Title: Schizosaccharomyces pombe erg9 – Squalene synthase [P36596]

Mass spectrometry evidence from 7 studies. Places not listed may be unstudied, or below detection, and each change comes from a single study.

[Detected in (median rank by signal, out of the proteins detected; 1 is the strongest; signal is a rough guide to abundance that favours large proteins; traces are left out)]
cultured cells | rank 430 of 1800 (4 studies, 300 to 540)

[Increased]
fission yeast p41-nmt1:slp1 cells grown in EMM | thiamine (5 h, slp1 repression) vs 0 h | 1.6-fold (n=4)
fission yeast p41-nmt1:slp1 cells grown in EMM | thiamine (6 h, slp1 repression) vs 0 h | 1.7-fold (n=4)
Schizosaccharomyces pombe whole-cell lysates | phosphate-free medium for 8 h vs before starvation | 1.3-fold
Schizosaccharomyces pombe whole-cell lysates | phosphate-free medium for 12 h vs before starvation | 1.4-fold
Schizosaccharomyces pombe whole-cell lysates | phosphate-free medium for 24 h vs before starvation | 1.4-fold
culture medium of Schizosaccharomyces pombe cells grown in defined synthetic medium for 12 h | phosphate starvation for 12 h vs phosphate-replete medium | 5-fold (n=3)

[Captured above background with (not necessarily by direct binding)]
anti-GFP pull-downs from Schizosaccharomyces pombe cells | Epe1-GFP pull-down vs untagged control | 2.2-fold (n=3)